Title: USF2 – Upstream stimulatory factor 2 in Homo sapiens

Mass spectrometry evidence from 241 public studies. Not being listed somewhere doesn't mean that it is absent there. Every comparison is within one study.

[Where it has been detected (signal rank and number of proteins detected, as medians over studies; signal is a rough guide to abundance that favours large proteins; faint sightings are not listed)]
  Merkel cell carcinoma xenograft tumor (Homo sapiens with Mus musculus); #1800 of 11000 (1 study)
  SEM cells; #2100 of 8100 (1 study)
  Flp-In T-REx 293 cells; #2500 of 8300 (1 study)
  22Rv1 cells; #2100 of 6000 (3 studies, 1600 to 3700)
  LNCaP cells; #2700 of 7700 (2 studies, 1600 to 3700)
  NCI-H660 cells; #3100 of 9500 (1 study)
  EBC-1 cells; #2900 of 7100 (1 study)
  monocytes; #2100 of 3900 (1 study)
  bone marrow plasma cells; #2300 of 4400 (2 studies, 1800 to 2800)
  Flp-In 293 cells; #3000 of 7700 (1 study)
  MOLT-4 cells; #2600 of 5600 (2 studies, 2400 to 2800)
  T2 cells; #2400 of 4700 (1 study)
  T-ALL cells; #3100 of 7500 (1 study)
  double-positive cells; #2700 of 5800 (1 study)
  HEK293 Flp-In cells; #3300 of 8400 (1 study)
  neurons; #2800 of 5800 (1 study)
  AMO-1 cells; #2700 of 5300 (1 study)
  telencephalic organoids; #2900 of 5900 (1 study)
  SK-N-BE(2) cells; #3300 of 7600 (1 study)
  PEO1 cells; #3000 of 6300 (1 study)
  AML cells; #3000 of 6000 (3 studies, 2100 to 3600)
  TEX cells; #3100 of 6800 (1 study)
  HAP1 cells; #3400 of 8100 (4 studies, 2200 to 3700)
  SK-MEL-28 cells; #4000 of 11000 (1 study)
  prostate cancer cells; #3800 of 9600 (1 study)
  IMR-90 cells; #3600 of 8500 (1 study)
  peripheral blood leukocytes; #2500 of 4100 (1 study)
  MV4-11 cells; #3300 of 7400 (3 studies, 2600 to 4900)
  OCI-Ly1 cells; #3500 of 7900 (1 study)
  OV231 cells; #3300 of 7200 (1 study)
  iPSC-derived cardiomyocytes; #4200 of 11000 (1 study)
  iPSC-derived retinal pigment epithelium; #3500 of 7600 (1 study)
  CD4+ T cells; #3500 of 7700 (2 studies, 2800 to 4200)
  N/TERT-1 keratinocytes; #3300 of 6900 (1 study)
  lymphoma cell lines; #3800 of 9100 (1 study)
  BeWo b30 cells; #2600 of 4000 (1 study)
  Huh7 cells; #3500 of 7400 (3 studies, 3400 to 5500)
  KMS-34 cells; #2800 of 4700 (1 study)
  SU.86.86 cells; #3700 of 7900 (1 study)
  THP-1 macrophages; #3100 of 5500 (2 studies, 2400 to 3700)
  HPAC cells; #3200 of 6100 (1 study)
  MDA-MB-231 cells; #4000 of 9300 (5 studies, 3000 to 5700)
  MM.1S cells; #3400 of 6800 (3 studies, 2900 to 5100)
  breast tumor; #2800 of 4600 (1 study)
  embryoid bodies; #3600 of 7200 (1 study)
  stem cell-derived cerebral organoids; #3200 of 5600 (1 study)
  A431 cells; #3800 of 8000 (2 studies, 2700 to 4900)
  Jurkat cells; #3700 of 7500 (8 studies, middle half 3200 to 3900)
  SK-MEL-239 cells; #2900 of 4700 (1 study)
  neural progenitor cells; #3700 of 7300 (3 studies, 2300 to 4800)
  SW1990 cells; #3600 of 7000 (1 study)
  iPSC-derived macrophages; #3700 of 7200 (2 studies, 3600 to 3900)
  LX-2 cells; #3900 of 7300 (2 studies, 3600 to 4100)
  fibroblasts; #3900 of 7600 (1 study)
  peripheral blood leukemia cells; #3400 of 5600 (1 study)
  valve interstitial cells; #4000 of 7600 (1 study)
  iPSC-derived midbrain progenitor cells; #3700 of 6700 (1 study)
  VL-17A cells; #3600 of 6100 (1 study)
  articular chondrocytes; #3900 of 7200 (1 study)
  MD55A3 cells; #4000 of 7700 (1 study)
  OPM-2 cells; #4200 of 8100 (1 study)
  SW480 cells; #4200 of 7900 (3 studies, 3800 to 4500)
  NALM-6 cells; #4200 of 8100 (1 study)
  mobilized peripheral blood CD34+ cells; #4300 of 8300 (1 study)
  MCF-7 cells; #4000 of 7300 (8 studies, middle half 2900 to 4400)
  HMy2.C1R cells; #4200 of 7700 (1 study)
  colon organoids; #3900 of 6800 (1 study)
  Calu-3 cells; #4100 of 7400 (2 studies, 3500 to 4700)
  A375 cells; #4300 of 8000 (4 studies, 1500 to 5600)
  leukemic stem/progenitor cells; #4300 of 7800 (1 study)
  A549-ACE2 cells; #3800 of 6300 (1 study)
  medulloblastoma; #4400 of 8200 (1 study)
  LP-1 cells; #4400 of 8100 (1 study)
  medulloblastoma tumor; #4400 of 8300 (1 study)
  A549-ACE2 cells (Homo sapiens with Severe acute respiratory syndrome coronavirus 2); #3900 of 6300 (1 study)
  PC-3 cells; #4200 of 7200 (4 studies, 2500 to 5200)
  peripheral blood AML blasts; #3600 of 5500 (1 study)
  T-REx-293 cells; #4700 of 8900 (1 study)
  SK-MEL-147 cells; #4400 of 8000 (1 study)
  MEG-01 cells; #4300 of 7400 (1 study)
  low-grade serous ovarian carcinoma cell lines; #3700 of 5500 (1 study)
  Ishikawa cells; #4100 of 6800 (1 study)
  HEK293T cells; #4300 of 7400 (11 studies, middle half 3700 to 4800)
  foreskin fibroblasts; #4200 of 7200 (1 study)
  OVCAR-3 cells; #4600 of 8700 (2 studies, 3400 to 5900)
  U2OS cells; #4400 of 7800 (6 studies, 2800 to 6000)
  KYSE-270 cells; #4500 of 8300 (1 study)
  SUM159PT cells; #4000 of 6400 (1 study)
  SW620 cells; #4500 of 7900 (1 study)
  Panc 10.05 cells; #3700 of 5500 (1 study)
  PANC-1 cells; #4600 of 8200 (2 studies, 4500 to 4600)
  HT-29 cells; #4400 of 7500 (5 studies, 2400 to 5600)
  HEK293 cells; #4300 of 7200 (17 studies, middle half 3700 to 4800)
  THP-1 cells; #4100 of 6400 (3 studies, 2900 to 4300)
  ovarian tumor; #4600 of 8100 (2 studies, 4500 to 4600)
  cerebral organoids; #4500 of 7800 (1 study)
  melanoma cells; #4400 of 7400 (1 study)
  A549 cells (Homo sapiens with Influenza A virus); #4800 of 8800 (2 studies)
  MDA-MB-468 cells; #5300 of 11000 (1 study)
  Calu-3 cells (Homo sapiens with Severe acute respiratory syndrome coronavirus 2); #4400 of 7400 (3 studies, 3400 to 5000)
  BE(2)-C cells; #4400 of 7400 (1 study)
  DLD-1 cells; #5000 of 9300 (2 studies, 3500 to 6500)
  colorectal tumor; #5200 of 10000 (1 study)
  A549 cells; #4500 of 7700 (8 studies, middle half 4100 to 5000)
  BLM cells; #4600 of 7700 (1 study)
  NCI-H2030 cells; #4700 of 7900 (1 study)
  HepG2 cells; #4800 of 8200 (6 studies, 2000 to 5500)
  urothelial cells; #4600 of 7500 (1 study)
  RKO cells; #4500 of 7100 (2 studies, 4400 to 4500)
  KBM-7 cells; #4600 of 7500 (1 study)
  LS180 cells; #5600 of 11000 (1 study)
  U1 cells (Homo sapiens with Human immunodeficiency virus 1); #4300 of 6400 (1 study)
  gastric cancer cell lines; #4700 of 7500 (1 study)
  LPS141 cells; #4900 of 8200 (1 study)
  urothelial cells (Homo sapiens with BK polyomavirus); #4700 of 7500 (1 study)
  MCF10A cells; #4300 of 6300 (1 study)
  metastatic pancreatic ductal adenocarcinoma tumor; #4500 of 7000 (1 study)
  K562 cells; #4700 of 7500 (9 studies, middle half 4200 to 5000)
  HCT116 cells; #4800 of 7800 (9 studies, middle half 4500 to 5400)
  SH-SY5Y cells; #5100 of 8600 (8 studies, middle half 3500 to 5800)
  COR-L24 cells; #5100 of 8500 (1 study)
  A-498 cells; #4800 of 7400 (1 study)
  induced neurons; #5000 of 8100 (2 studies, 3800 to 6300)
  renal proximal tubular epithelial cells (Homo sapiens with BK polyomavirus); #4900 of 7500 (1 study)
  renal proximal tubular epithelial cells; #4900 of 7500 (1 study)
  induced pluripotent stem cells; #5000 of 7800 (5 studies, 3800 to 5400)
  SK-MEL-2 cells; #5100 of 8000 (1 study)
  ARPE-19 cells; #5200 of 8300 (1 study)
  CD34+ hematopoietic stem/progenitor cells; #4800 of 7000 (1 study)
  LNCaP AI cells; #4700 of 6700 (1 study)
  MCF7 and T47D cells; #4900 of 7400 (1 study)
  pancreatic neuroendocrine neoplasm; #4800 of 7000 (1 study)
  NCI-H929 cells; #5300 of 8500 (1 study)
  trophectoderm-like cells; #5400 of 8600 (1 study)
  microglia; #5000 of 7200 (1 study)
  Caco-2 cells (Homo sapiens with Severe acute respiratory syndrome coronavirus 2); #5100 of 7400 (1 study)
  MEL202 R625G-DEG cells; #5300 of 7900 (1 study)
  Caco-2 cells; #5100 of 7400 (1 study)
  HT-1080 cells; #5500 of 8200 (1 study)
  RC-K8 cells; #5400 of 7800 (1 study)
  NCI-H1975 cells; #5400 of 7900 (1 study)
  BT-20 cells; #5500 of 8100 (1 study)
  head and neck squamous cell carcinoma tumor; #5900 of 9200 (1 study)
  iPSC-derived dopaminergic neurons; #5800 of 8800 (1 study)
  JJN-3 cells; #5700 of 8400 (1 study)
  TT cells; #5600 of 8100 (1 study)
  LS1034 cells; #5500 of 7900 (1 study)
  SNU-C5 cells; #5600 of 8000 (1 study)
  SNU-C5 cells (Homo sapiens with Escherichia coli); #6000 of 9100 (1 study)
  MAST109 cells; #6000 of 8700 (1 study)
  PSN1 cells; #6100 of 8900 (1 study)
  1321N1 cells; #6800 of 11000 (1 study)

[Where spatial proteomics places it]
  nucleus; NCI-H1568 cells, NCI-H1975 cells, NCI-H727 cells, HEK293 cells
  chromatin; U2OS cells, A549 cells
  nucleus, including speckles; HCC827 cells, MCF7 cells, NCI-H322 cells

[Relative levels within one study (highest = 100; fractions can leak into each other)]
  SU.86.86 cells 100, KYSE-270 cells 58, COR-L24 cells 53, TT cells 33
  Jurkat cells 100, CAL-33 cells 71, HEK293T cells 44, SK-N-AS cells 44
  HPAC cells 100, SW1990 cells 81, Panc 10.05 cells 60, PANC-1 cells 41, down to MIA PaCa-2 cells 25
  fractions of neural stem cells: nucleus 100, whole 20, cytosol 13

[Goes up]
  invasive carcinoma vs FOXJ1-negative epithelium [laser-microdissected epithelial cells from human fallopian tube lesions and high-grade serous carcinoma]: 1.6x (n=6)
  RSL3 vs vehicle (DMSO) [human HT-1080 fibrosarcoma cells]: 1.3x (n=3)
  day 10 vs day 0 of neuronal differentiation [H9 human embryonic stem cells differentiating into induced neurons by NGN2 induction]: 1.4x (n=2)
  day 12 vs day 0 of neuronal differentiation [H9 human embryonic stem cells differentiating into induced neurons by NGN2 induction]: 1.5x (n=2)
  day 5 vs day 0 of doxycycline-induced NGN3 differentiation [human NGN3-inducible iPSC-derived neurons (NGN3m line) differentiated in culture]: quantified only in Day 5 (n=3)
  day 5 vs day 3 of doxycycline-induced NGN3 differentiation [human NGN3-inducible iPSC-derived neurons (NGN3m line) differentiated in culture]: quantified only in Day 5 (n=3)
  day 7 of differentiation vs day 0 iPSCs [human Ff-I01 iPSCs differentiated into hepatocyte-like cells in 2D culture]: 1.5x (n=3)
  large cell neuroendocrine carcinoma vs adenocarcinoma [early-stage non-small cell lung cancer tumours]: 1.4x (n=10)
  co-culture with neural progenitor cells vs spheroids alone [human MCF-7 breast cancer cells FACS-sorted from 3D spheroids]: 1.7x (n=4)
  H2O2 (60 min) vs untreated [chromatin fraction of human U2OS cells]: 1.5x (n=4)

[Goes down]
  nsp15 H235A EndoU mutant vs wild-type SARS-CoV-2 (72 h) [human stem cell-derived lung alveolar type II epithelial cells]: 1.5x (n=3)
  EBV infection (4 days) vs uninfected [primary B cells isolated from human peripheral blood and cultured]: 1.5x (n=3)
  EBV infection (7 days) vs uninfected [primary B cells isolated from human peripheral blood and cultured]: 1.7x (n=3)
  EBV infection (14 days) vs uninfected [primary B cells isolated from human peripheral blood and cultured]: 1.7x (n=3)
  EBV infection (28 days) vs uninfected [primary B cells isolated from human peripheral blood and cultured]: 1.6x (n=3)
  5 µM FRB44 vs untreated [patient-derived GNS166 glioma stem cells cultured as adherent neural stem cell cultures]: 1.8x (n=4)
  5 µM FRB56 vs untreated [patient-derived GNS166 glioma stem cells cultured as adherent neural stem cell cultures]: 2.2x (n=4)
  HA-tagged Orf9b expression vs mock, in TOM70 knockdown cells [human HEK293 cells grown on galactose medium]: quantified only in KD mock (n=4)
  14 days on 2D polystyrene vs day 0 [CD34-positive hematopoietic stem cells from mobilized peripheral blood of healthy donors, expanded in vitro]: 1.5x (n=4)
  induced hepatocytes vs iPSCs, both control [induced hepatocytes differentiated from human iPSCs in culture vs human induced pluripotent stem cells]: 2x (n=5)
  day 7 of neuronal induction vs undifferentiated iPSCs [human iPSC-derived cells carrying doxycycline-inducible NGN2, cultured feeder-free]: 1.7x (n=3)
  day 14 of neuronal induction vs undifferentiated iPSCs [human iPSC-derived cells carrying doxycycline-inducible NGN2, cultured feeder-free]: 2.1x (n=3)
  day 14 of neuronal differentiation vs undifferentiated iPSCs [human KOLF2.1J iPSCs differentiated into neurons in culture]: 2.1x (n=5)
  day 21 of neuronal differentiation vs undifferentiated iPSCs [human KOLF2.1J iPSCs differentiated into neurons in culture]: 1.8x (n=5)
  day 21 of differentiation vs day 0 iPSCs [human Ff-I01 iPSCs differentiated into hepatocyte-like cells in 2D culture]: 1.6x (n=3)
  pitavastatin (24 h) vs DMSO, in LacZ-expressing cells [chronically BRAF-inhibitor adapted human K029A melanoma cells]: 1.4x (n=3)
  palbociclib (7 days) vs DMSO, in serum-containing medium [human MDA-MB-231 breast cancer cells]: 2x (n=2)
  palbociclib (7 days) vs DMSO, serum-free medium for the last 24 h [human MDA-MB-231 breast cancer cells]: 2x (n=3)
  radioresistant vs parental (radiosensitive) [human MDA-MB-231 triple-negative breast cancer cells]: 1.6x (n=3)
  day 18 vs day 0 of neuronal induction, 3D culture [human ReNcell neural stem cells differentiated into neurons]: 1.4x (n=2)
  10 µM TBBPA vs DMSO (8 days) [in vitro differentiated human SGBS adipocytes]: 1.6x (n=4)
  VZV infection (22 h) vs uninfected [human SK-N-BE2 neuroblastoma cells]: quantified only in uninfected (n=4)
  VZV infection (30 h) vs uninfected [human SK-N-BE2 neuroblastoma cells]: quantified only in uninfected (n=4)

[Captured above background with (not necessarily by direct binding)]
  wild-type consensus motif bait vs mutated consensus motif bait [DNA-bait pull-downs from extracts of human acute leukemia cells]: 10x (n=4)
  C/EBPα p42-BirA vs BirA alone [neutravidin pull-downs of biotinylated proteins from human NB4 cells expressing BirA ligase]: 5.7x (n=8)
  C/EBPα p30-BirA vs BirA alone [neutravidin pull-downs of biotinylated proteins from human NB4 cells expressing BirA ligase]: 4.9x (n=4)
  double-stranded ISD vs single-stranded ISD DNA [nucleic acid affinity pull-downs from lysates of human THP-1 cells]: quantified only in dsISD DNA (n=3)

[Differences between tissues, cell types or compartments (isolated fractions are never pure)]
  nucleus vs cytosol, resting cells [Homo sapiens CD4+ T cells]: 6.7x higher (n=3)
  nucleus vs cytoplasm in mock-infected cells [Homo sapiens cultured cells]: 31x higher (n=4)
  nucleus vs whole cell input [human neural stem cells]: 4.2x higher (n=4)
  nucleus vs cytosol [human neural stem cells]: 6.2x higher (n=4)
  hSYN1::dTomato+ neurons vs SOX2::EGFP+ progenitors at day 40 [Homo sapiens]: 1.4x lower (n=3)
  PC3 vs 22RV1 cells, both vehicle controls in full medium [Homo sapiens]: 2.9x lower (n=2)

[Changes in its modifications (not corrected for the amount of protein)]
  S155 phosphorylation (Q15853): 10% serum (10 min) vs untreated [human cardiac myocytes (HCM) in culture]: 1.9x higher (n=4)
  S155 phosphorylation (Q15853): 10% serum (10 min) vs untreated [human DLD-1 cells]: 1.6x higher (n=4)
  S155 phosphorylation (Q15853): SCF (8 min) vs untreated [human skin-derived mast cells cultured from skin]: quantified only in SCF 8 min (n=3)
  S155 phosphorylation (Q15853): SCF (30 min) vs untreated [human skin-derived mast cells cultured from skin]: quantified only in SCF 30 min (n=3)
  S155 phosphorylation (Q15853): SCF (8 min) vs untreated [human skin-derived mast cells cultured from foreskin tissue]: quantified only in SCF 8 min (n=3)
  S155 phosphorylation (Q15853): SCF (30 min) vs untreated [human skin-derived mast cells cultured from foreskin tissue]: quantified only in SCF 30 min (n=3)
  S222 phosphorylation (Q15853): 30 min anti-IgM stimulation vs unstimulated, both with DMSO solvent [human BL-2 Burkitt lymphoma cells]: 1.4x lower (n=2)
  S222 phosphorylation (Q15853): DYRK1A(WT)-SFB overexpression vs parental [human RPE-1 retinal pigment epithelial cells]: 2.4x lower (n=4)
  S222 phosphorylation (Q15853): kinase-dead DYRK1A(K188R)-SFB vs wild-type DYRK1A-SFB overexpression [human RPE-1 retinal pigment epithelial cells]: 2.2x higher (n=4)
  T230 phosphorylation (Q15853): vvDD-IL2 vaccinia virus infection vs mock [human PANC-1 pancreatic carcinoma cells]: 1.8x lower (n=4)